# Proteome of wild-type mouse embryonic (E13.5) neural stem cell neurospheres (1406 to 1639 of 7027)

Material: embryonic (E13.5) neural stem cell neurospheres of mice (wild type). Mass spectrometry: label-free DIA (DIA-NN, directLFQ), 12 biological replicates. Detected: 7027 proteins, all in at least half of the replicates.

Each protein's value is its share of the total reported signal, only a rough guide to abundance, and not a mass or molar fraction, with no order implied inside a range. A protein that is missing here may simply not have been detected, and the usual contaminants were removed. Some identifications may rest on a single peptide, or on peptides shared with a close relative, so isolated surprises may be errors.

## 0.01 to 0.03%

| Gene | Description |
| --- | --- |
| Aak1 | AP2-associated protein kinase 1 |
| Acsl6 | Long-chain-fatty-acid--CoA ligase 6 |
| Afdn | Afadin |
| Aimp2 | Aminoacyl tRNA synthase complex-interacting multifunctional protein 2 |
| Alpl | Alkaline phosphatase, tissue-nonspecific isozyme |
| Apmap | Adipocyte plasma membrane-associated protein |
| Arf3/Arf1/Arf2 | ADP-ribosylation factor 3 |
| Atl3 | Atlastin-3 |
| Atp2b1 | Plasma membrane calcium-transporting ATPase 1 |
| Bcan | Brevican core protein |
| Bckdha | 2-oxoisovalerate dehydrogenase subunit alpha, mitochondrial |
| Blvrb | Flavin reductase (NADPH) |
| Bphl | Serine hydrolase BPHL |
| Bub3 | Mitotic checkpoint protein BUB3 |
| Ccdc93 | Coiled-coil domain-containing protein 93 |
| Cd109 | CD109 antigen |
| Cdc23 | Cell division cycle protein 23 homolog |
| CEFIP | Cardiac-enriched FHL2-interacting protein |
| Cenpv | Centromere protein V |
| Cherp | Calcium homeostasis endoplasmic reticulum protein |
| Cnbp | CCHC-type zinc finger nucleic acid binding protein |
| Cnpy2 | Protein canopy homolog 2 |
| Comt | Catechol O-methyltransferase |
| Cops5 | COP9 signalosome complex subunit 5 |
| Crip2 | Cysteine-rich protein 2 |
| Cstf3 | Cleavage stimulation factor subunit 3 |
| Ctbp2 | C-terminal-binding protein 2 |
| Ctr9 | RNA polymerase-associated protein CTR9 homolog |
| Ctsa | Lysosomal protective protein |
| Cul4a | Cullin-4A |
| Cyrib | CYFIP-related Rac1 interactor B |
| Ddah2 | Putative hydrolase DDAH2 |
| Ddt | D-dopachrome decarboxylase |
| Dglucy | D-glutamate cyclase, mitochondrial |
| Dhx36 | ATP-dependent DNA/RNA helicase DHX36 |
| Dis3 | Exosome complex exonuclease RRP44 |
| Drg2 | Developmentally-regulated GTP-binding protein 2 |
| Eif1ax | Eukaryotic translation initiation factor 1A, X-chromosomal |
| Elp2 | Elongator complex protein 2 |
| Erbin | Erbin |
| Ewsr1 | RNA-binding protein EWS |
| Exoc2 | Exocyst complex component 2 |
| Fchsd2 | F-BAR and double SH3 domains protein 2 |
| Fech | Ferrochelatase, mitochondrial |
| Fubp1 | Far upstream element-binding protein 1 |
| Fyn | Tyrosine-protein kinase Fyn |
| Gaa | Lysosomal alpha-glucosidase |
| Gatad2b | Transcriptional repressor p66-beta |
| Gigyf2 | GRB10-interacting GYF protein 2 |
| Gm2a | Ganglioside GM2 activator |
| Gnaq | Guanine nucleotide-binding protein G(q) subunit alpha |
| Gnb1 | Guanine nucleotide-binding protein G(I)/G(S)/G(T) subunit beta-1 |
| Gpc1 | Glypican-1 |
| Grm5 | Metabotropic glutamate receptor 5 |
| Gys1 | Glycogen [starch] synthase, muscle |
| Hdhd2 | Haloacid dehalogenase-like hydrolase domain-containing protein 2 |
| Htatsf1 | 17S U2 SnRNP complex component HTATSF1 |
| Inppl1 | Phosphatidylinositol 3,4,5-trisphosphate 5-phosphatase 2 |
| Ints1 | Integrator complex subunit 1 |
| Ipo11 | Importin-11 |
| Kdm1a | Lysine-specific histone demethylase 1A |
| Lamp1 | Lysosome-associated membrane glycoprotein 1 |
| Larp4 | La-related protein 4 |
| Lbr | Delta(14)-sterol reductase LBR |
| Lig3 | DNA ligase 3 |
| Limch1 | LIM and calponin homology domains-containing protein 1 |
| Lonp2 | Lon protease homolog 2, peroxisomal |
| Luc7l3 | Luc7-like protein 3 |
| Maged1 | Melanoma-associated antigen D1 |
| Mesd | LRP chaperone MESD |
| Metap1 | Methionine aminopeptidase 1 |
| Mia3 | Transport and Golgi organization protein 1 homolog |
| Mon2 | Protein MON2 homolog |
| Mpdu1 | Mannose-P-dolichol utilization defect 1 protein |
| Mrps27 | Small ribosomal subunit protein mS27 |
| Myl6 | Myosin light polypeptide 6 |
| Naa35 | N-alpha-acetyltransferase 35, NatC auxiliary subunit |
| Nampt | Nicotinamide phosphoribosyltransferase |
| Napa | Alpha-soluble NSF attachment protein |
| Naxd | ATP-dependent (S)-NAD(P)H-hydrate dehydratase |
| Ncan | Neurocan core protein |
| Ncapg | Non-SMC condensin I complex, subunit G |
| Ncln | BOS complex subunit NCLN |
| Ndufb10 | NADH dehydrogenase [ubiquinone] 1 beta subcomplex subunit 10 |
| Ndufb4 | NADH dehydrogenase [ubiquinone] 1 beta subcomplex subunit 4 |
| Ndufs7 | NADH dehydrogenase [ubiquinone] iron-sulfur protein 7, mitochondrial |
| Nf1 | Neurofibromin |
| Nploc4 | Nuclear protein localization protein 4 homolog |
| Nudcd2 | NudC domain-containing protein 2 |
| Nup153 | Nuclear pore complex protein Nup153 |
| Nutf2 | Nuclear transport factor 2 |
| Osbpl8 | Oxysterol-binding protein-related protein 8 |
| Pcm1 | Pericentriolar material 1 protein |
| Pea15 | Astrocytic phosphoprotein PEA-15 |
| Ppp1cb | Serine/threonine-protein phosphatase PP1-beta catalytic subunit |
| Ppp1r9b | Neurabin-2 |
| Prpf31 | U4/U6 small nuclear ribonucleoprotein Prp31 |
| Prps1 | Ribose-phosphate pyrophosphokinase 1 |
| Psmb2 | Proteasome subunit beta type-2 |
| Ptcd3 | Small ribosomal subunit protein mS39 |
| Ptpn1 | Tyrosine-protein phosphatase non-receptor type 1 |
| Rad21 | Double-strand-break repair protein rad21 homolog |
| Rcn1 | Reticulocalbin-1 |
| Rida | 2-iminobutanoate/2-iminopropanoate deaminase |
| Rnmt | mRNA cap guanine-N(7) methyltransferase |
| Rpl18 | Large ribosomal subunit protein eL18 |
| Rps6ka3 | Ribosomal protein S6 kinase alpha-3 |
| Septin8 | Septin-8 |
| Sh3gl1 | Endophilin-A2 |
| Sh3pxd2b | SH3 and PX domain-containing protein 2B |
| Sirt2 | NAD-dependent protein deacetylase sirtuin-2 |
| Slc25a1 | Tricarboxylate transport protein, mitochondrial |
| Spcs1 | Signal peptidase complex subunit 1 |
| Spcs2 | Signal peptidase complex subunit 2 |
| Specc1 | Cytospin-B |
| Srprb | Signal recognition particle receptor subunit beta |
| Stxbp1 | Syntaxin-binding protein 1 |
| Sympk | Symplekin |
| Tdrd7 | Tudor domain-containing protein 7 |
| Timm44 | Mitochondrial import inner membrane translocase subunit TIM44 |
| Tmem256 | Transmembrane protein 256 |
| Tmem43 | Transmembrane protein 43 |
| Tmod2 | Tropomodulin-2 |
| Tnpo3 | Transportin-3 |
| Tomm40 | Mitochondrial import receptor subunit TOM40 homolog |
| Tpm4 | Tropomyosin alpha-4 chain |
| Trim9 | E3 ubiquitin-protein ligase TRIM9 |
| Ube2i | SUMO-conjugating enzyme UBC9 |
| Usp10 | Ubiquitin carboxyl-terminal hydrolase 10 |
| Vapb/Vapa | Vesicle-associated membrane protein-associated protein B |
| Vps26a | Vacuolar protein sorting-associated protein 26A |
| Znf462 | Zinc finger protein 462 |

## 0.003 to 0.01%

| Symbol | Name |
| --- | --- |
| Acot7 | Cytosolic acyl coenzyme A thioester hydrolase |
| Adrm1 | Proteasomal ubiquitin receptor ADRM1 |
| Afg3l1 | Mitochondrial inner membrane m-AAA protease component AFG3L1 |
| Afg3l2 | Mitochondrial inner membrane m-AAA protease component AFG3L2 |
| Akr7a2 | Aflatoxin B1 aldehyde reductase member 2 |
| Amph | Amphiphysin |
| Apeh | Acylamino-acid-releasing enzyme |
| Appl1 | DCC-interacting protein 13-alpha |
| Arfgap2 | ADP-ribosylation factor GTPase-activating protein 2 |
| Ccdc6 | Coiled-coil domain-containing protein 6 |
| Cdh13 | Cadherin-13 |
| Cdk5 | Cyclin-dependent kinase 5 |
| Celf1 | CUGBP Elav-like family member 1 |
| Champ1 | Chromosome alignment-maintaining phosphoprotein 1 |
| Clint1 | Clathrin interactor 1 |
| Crk | Adapter molecule crk |
| Csk | Tyrosine-protein kinase CSK |
| Ctnna2 | Catenin alpha-2 |
| Ctnnbl1 | Beta-catenin-like protein 1 |
| Cyct/Cycs | Cytochrome c, testis-specific |
| Ddr1 | Epithelial discoidin domain-containing receptor 1 |
| Ddx50 | ATP-dependent RNA helicase DDX50 |
| Dnajc3 | DnaJ homolog subfamily C member 3 |
| Dnajc8 | DnaJ homolog subfamily C member 8 |
| Dnm1/Dnm2/Dnm3 | Dynamin-1 |
| Drg1 | Developmentally-regulated GTP-binding protein 1 |
| Eif4g3 | Eukaryotic translation initiation factor 4 gamma 3 |
| Epb41 | Protein 4.1 |
| Exoc1 | Exocyst complex component 1 |
| Exosc10 | Exosome complex component 10 |
| Fkbp5 | Peptidyl-prolyl cis-trans isomerase FKBP5 |
| Fkbp8 | Peptidyl-prolyl cis-trans isomerase FKBP8 |
| Fut8 | Alpha-(1,6)-fucosyltransferase |
| Gemin5 | Gem-associated protein 5 |
| Gsk3b | Glycogen synthase kinase-3 beta |
| Gsta4 | Glutathione S-transferase A4 |
| Heatr1 | HEAT repeat-containing protein 1 |
| Hook3 | Protein Hook homolog 3 |
| Igf2bp3 | Insulin-like growth factor 2 mRNA-binding protein 3 |
| Ints3 | Integrator complex subunit 3 |
| Manf | Mesencephalic astrocyte-derived neurotrophic factor |
| Mccc2 | Methylcrotonoyl-CoA carboxylase beta chain, mitochondrial |
| Mcu | Calcium uniporter protein, mitochondrial |
| Mrps22 | Small ribosomal subunit protein mS22 |
| Mrps35 | Small ribosomal subunit protein mS35 |
| Mtcl3 | Microtubule cross-linking factor 3 |
| Nat10 | RNA cytidine acetyltransferase |
| Ndrg3 | Protein NDRG3 |
| Ndufa13 | NADH dehydrogenase [ubiquinone] 1 alpha subcomplex subunit 13 |
| Ndufc2 | NADH dehydrogenase [ubiquinone] 1 subunit C2 |
| Nipbl | Nipped-B-like protein |
| Nt5c | 5'(3')-deoxyribonucleotidase, cytosolic type |
| Nup107 | Nuclear pore complex protein Nup107 |
| Nup160 | Nuclear pore complex protein Nup160 |
| Palld | Palladin |
| Papola | Poly(A) polymerase alpha |
| Pfkp | ATP-dependent 6-phosphofructokinase, platelet type |
| Pgm3 | Phosphoacetylglucosamine mutase |
| Phpt1 | 14 kDa phosphohistidine phosphatase |
| Plxnb1 | Plexin-B1 |
| Pnpla8 | Calcium-independent phospholipase A2-gamma |
| Pon2 | Serum paraoxonase/arylesterase 2 |
| Ppp2r5c | Serine/threonine-protein phosphatase 2A 56 kDa regulatory subunit gamma isoform |
| Prcp | Lysosomal Pro-X carboxypeptidase |
| Prkaca/Prkacb | cAMP-dependent protein kinase catalytic subunit alpha |
| Prrc2a | Protein PRRC2A |
| Pycr3 | Pyrroline-5-carboxylate reductase 3 |
| Rab9a | Ras-related protein Rab-9A |
| Rae1 | mRNA export factor |
| Rap2b/Rap2a/Rap2c | Ras-related protein Rap-2b |
| Rcc1 | Regulator of chromosome condensation |
| Rheb | GTP-binding protein Rheb |
| Rhot1 | Mitochondrial Rho GTPase 1 |
| Rnpep | Aminopeptidase B |
| RO60 | RNA-binding protein Ro60 |
| Sbds | Ribosome maturation protein SBDS |
| Selenbp1 | Methanethiol oxidase |
| Sf3a2 | Splicing factor 3A subunit 2 |
| Slc12a2 | Solute carrier family 12 member 2 |
| Slc25a22/Slc25a18 | Mitochondrial glutamate carrier 1 |
| Srgap3 | SLIT-ROBO Rho GTPase-activating protein 3 |
| Ssr1 | Translocon-associated protein subunit alpha |
| Stoml2 | Stomatin-like protein 2, mitochondrial |
| Stt3a | Dolichyl-diphosphooligosaccharide--protein glycosyltransferase subunit STT3A |
| Tbc1d15 | TBC1 domain family member 15 |
| Tcof1 | Treacle protein |
| Thoc1 | THO complex subunit 1 |
| Thumpd3 | tRNA (guanine(6)-N(2))-methyltransferase THUMP3 |
| Thyn1 | Thymocyte nuclear protein 1 |
| Tmed4 | Transmembrane emp24 domain-containing protein 4 |
| Tmem35a | Novel acetylcholine receptor chaperone |
| Tpm3-rs7 | Tropomyosin 3, related sequence 7 |
| Tubgcp2 | Gamma-tubulin complex component 2 |
| Txndc12 | Thioredoxin domain-containing protein 12 |
| Ubap2l | Ubiquitin-associated protein 2-like |
| Ubr5 | E3 ubiquitin-protein ligase UBR5 |
| Ufd1 | Ubiquitin recognition factor in ER-associated degradation protein 1 |
| Vcpip1 | Deubiquitinating protein VCPIP1 |
| Vps35l | VPS35 endosomal protein-sorting factor-like |
| Washc2 | WASH complex subunit 2 |
| Xrcc5 | X-ray repair cross-complementing protein 5 |
| Znf512 | Zinc finger protein 512 |